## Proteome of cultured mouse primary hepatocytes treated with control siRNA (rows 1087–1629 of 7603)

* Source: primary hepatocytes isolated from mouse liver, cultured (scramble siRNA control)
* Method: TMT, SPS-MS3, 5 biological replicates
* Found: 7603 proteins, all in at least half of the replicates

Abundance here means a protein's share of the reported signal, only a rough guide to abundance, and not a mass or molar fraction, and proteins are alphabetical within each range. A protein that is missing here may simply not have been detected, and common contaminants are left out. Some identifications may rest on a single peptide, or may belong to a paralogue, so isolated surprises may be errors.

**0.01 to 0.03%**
* Abca1
* Abcc3
* Abcc6
* Abcf1
* Abhd14b
* Acot7
* Acot8
* Acot9
* Acox3
* Acsf3
* Acss2
* Acss3
* Acy3
* Adhfe1
* Adss1
* Afg2a
* Afg3l1
* Agmat
* Agpat3
* Akap8
* Akap9
* Akr1c19
* Alad
* Alas1
* Alcam
* Aldh16a1
* Als2
* Anxa11
* Anxa2
* Aox1
* Ap1b1
* Apmap
* Apoa4
* Arf6
* Arhgdia
* As3mt
* Aspdh
* Aspscr1
* Atp1b1
* Atp2b1
* Atp5f1d
* Atp5me
* Atxn2
* Atxn2l
* Bag6
* Baiap2
* Bbox1
* Bclaf1
* Bcs1l
* Bin1
* Birc6
* Blmh
* Blvrb
* Bsg
* Bzw1
* C5
* C8a
* Cab39
* Cacybp
* Calu
* Capn2
* Cask
* Cbr4
* Ccar1
* Cd1d1
* Cdc37
* Cdc42
* Cdh1
* Cdk5rap3
* Cdv3
* Cebpz
* Celf1
* Celf2
* Ces1c
* Ces3a
* Cgnl1
* Cisd3
* Clasp1
* Clcc1
* Clic4
* Clmn
* Clpp
* Cmas
* Cmtr1
* Cog4
* Cops4
* Coq9
* Coro1b
* Coro1c
* Cox6b1
* Cox6c
* Cp
* Cpne1
* Cpox
* Cpsf1
* Cpsf6
* Creld2
* Cryzl2
* Cstb
* Ctsa
* Ctsd
* Cul3
* Cul4a
* Cul5
* Cxadr
* Cyp2c39
* Cyp2c54
* Cyp39a1
* Cyp3a25
* Cyp4a10
* Cyp4a14
* Cyp4f13
* Dap
* Dctn1
* Ddah1
* Ddc
* Ddx10
* Ddx18
* Ddx23
* Dera
* Dhcr24
* Dhdh
* Dhx29
* Dhx30
* Dhx37
* Diaph1
* Dis3
* Dkc1
* Dlg1
* Dnajc7
* Dnm2
* Dnpep
* Dnttip2
* Drg2
* Edc4
* Edf1
* Efhd2
* Efl1
* Efr3a
* Ehd1
* Eif1ax
* Eif2a
* Eif2s1
* Eif3g
* Eif3h
* Eif3i
* Eif3m
* Eif4a1
* Eif4b
* Eif4g3
* Eif6
* Eloa
* Elp1
* Emc8
* Eml4
* Eps15
* Eps8l2
* Erlin1
* Erlin2
* Ero1a
* Ero1b
* Erp29
* Esyt1
* Exoc8
* Exosc10
* Fahd1
* Fam136a
* Fam234a
* Fam83h
* Farsa
* Fau
* Fggy
* Fkbp8
* Flad1
* Flot2
* Fmo4
* Fndc3b
* Fth1
* Fxr1
* G3bp1
* Gak
* Gale
* Gapvd1
* Gar1
* Gclm
* Gfm2
* Gfpt1
* Gna13
* Gnas
* Gnb2
* Gnpat
* Golga2
* Golga3
* Golga5
* Gpx4
* Gsn
* Gsr
* Gstm6
* Gstm7
* Gtf2f2
* Gtpbp4
* Gvin1
* H2-D1
* Hars1
* Hbs1l
* Hdgf
* Hdhd5
* Hgs
* Hnrnpab
* Hsd17b11
* Hspa1b
* Htatip2
* Iah1
* Idh3g
* Iigp1
* Ilf3
* Impa1
* Impdh2
* Ipo4
* Ipo7
* Irgm1
* Iscu
* Itga1
* Itih2
* Itsn1
* Jup
* Khdrbs1
* Kif21a
* Kng1
* Kyat1
* Larp4b
* Lars2
* Lcn2
* Ldlr
* Lgals9
* Lig3
* Lmo7
* Lpcat3
* Lrba
* Lrpap1
* Ltn1
* Luc7l2
* Lypla1
* Macroh2a1
* Magohb
* Man1a1
* Map2k2
* Map7d1
* Mat2a
* Mbl2
* Mbnl2
* Mdn1
* Mecr
* Metap2
* Mettl26
* Mfn1
* Mfn2
* Mipep
* Mlycd
* Mrpl13
* Mrpl2
* Mrpl24
* Mrpl37
* Mrpl39
* Mrpl9
* Mrps27
* Mrto4
* Mtap
* Mtarc1
* Mthfd1l
* Mthfd2
* Mtif2
* Mtnd4
* Mtrex
* Mtus1
* Mtx1
* Mtx2
* Mup20
* Mup8
* Myo1d
* Myo1e
* Naglu
* Nags
* Nans
* Napg
* Naprt
* Nars2
* Nat10
* Naxd
* Naxe
* Nbas
* Nckap1
* Ndufa13
* Ndufa3
* Ndufa7
* Ndufaf4
* Ndufb11
* Ndufb5
* Ndufb8
* Ndufv3
* Nemf
* Nfs1
* Nherf1
* Nhlrc2
* Nipsnap3b
* Nmi
* Nmt1
* Nop56
* Nop58
* Nploc4
* Nrdc
* Nt5c3a
* Nudt19
* Nup107
* Nup133
* Nup153
* Nup155
* Nup50
* Oga
* Oxsm
* Oxsr1
* Pacsin3
* Pafah1b1
* Pafah2
* Paics
* Pak2
* Palld
* Parp1
* Parp3
* Pcbp1
* Pcnp
* Pdap1
* Pdk2
* Pdlim7
* Pds5a
* Pebp1
* Pex11b
* Pex5
* Pfas
* Pgrmc1
* Pgrmc2
* Phf3
* Phgdh
* Phkb
* Phldb2
* Pi4ka
* Pik3c2a
* Pitpna
* Pitpnb
* Pkp2
* Plaa
* Plin3
* Pm20d1
* Pml
* Pmm2
* Pnp
* Poldip2
* Polr2b
* Pon2
* Pon3
* Ppfibp1
* Ppif
* Ppm1g
* Ppox
* Ppp1r12a
* Ppp2ca
* Prdx2
* Prodh2
* Prpf3
* Prps1
* Prrc2a
* Psma3
* Psma4
* Psma5
* Psmb4
* Psmb7
* Psmd12
* Psmd14
* Psmd5
* Psme2
* Ptcd2
* Ptges2
* Ptges3
* Ptrh2
* Pura
* Pxmp2
* Rab10
* Rab18
* Rab1b
* Rab3gap1
* Rab3gap2
* Rab5c
* Raph1
* Rars2
* Rbbp6
* Rbbp7
* Rbm39
* Rbmx
* Rdh11
* Rhoc
* Rhot1
* Rhpn2
* Rmdn1
* Rmdn3
* Rnpep
* Rock1
* Rpl12
* Rpl18
* Rpl37a
* Rps17
* Rps18
* Rps20
* Rps26
* Rps29
* Rtn4ip1
* RTRAF
* Ruvbl1
* Ruvbl2
* Safb
* Safb2
* Samhd1
* Sar1b
* Sarnp
* Sars
* Sart1
* Scamp3
* Scfd1
* Scpep1
* Scrib
* Sdf2l1
* Sec11a
* Sec16b
* Sec22b
* Sec23ip
* Sec24a
* Sec62
* Sel1l
* Septin2
* Serpinb6
* Sf3a3
* Sfxn1
* Shpk
* Shtn1
* Skic3
* Slc12a4
* Slc25a22
* Slc4a4
* Slco1b2
* Smarcd2
* Snap47
* Snrnp70
* Snx1
* Son
* Spcs2
* Sqle
* Srsf1
* Srsf4
* Ssbp1
* Ssr3
* Stat2
* Stbd1
* Stub1
* Sult1a1
* Sult1d1
* Supt16h
* Sympk
* Syncrip
* Synj2bp
* Tagln2
* Tap1
* Tardbp
* Tbl2
* Tbl3
* Tbrg4
* Tcf25
* Tcirg1
* Tex264
* Tfg
* Tfrc
* Thnsl2
* Thoc2
* Timm13
* Tln2
* Tmed7
* Tmed9
* Tmem30a
* Tmem33
* Tmf1
* Tmtc3
* Tmx2
* Tnpo1
* Tomm40
* Tpmt
* Tpt1
* Trappc11
* Trim25
* Tsfm
* Ttc39c
* Ttpa
* Ttr
* Twf1
* Txlna
* Txndc12
* Txnl1
* Txnrd2
* U2surp
* Uba2
* Ubap2l
* Ube2n
* Ube4b
* Ubtf
* Ufsp2
* Ugt1a9
* Ugt3a2
* Unc45a
* Upb1
* Uqcrq
* Urah
* Usp10
* Usp14
* Usp19
* Usp4
* Usp47
* Vat1
* Vcpip1
* Vps13d
* Washc5
* Wdr33
* Wdr43
* Xpo5
* Xpo7
* Xrn2
* Ybx1
* Zbtb20
* Zc3h11a
* Zc3h15
* Zc3hav1
* Zfr
* Zmpste24
* Znf622
* Znfx1
* Zwint
* Zzef1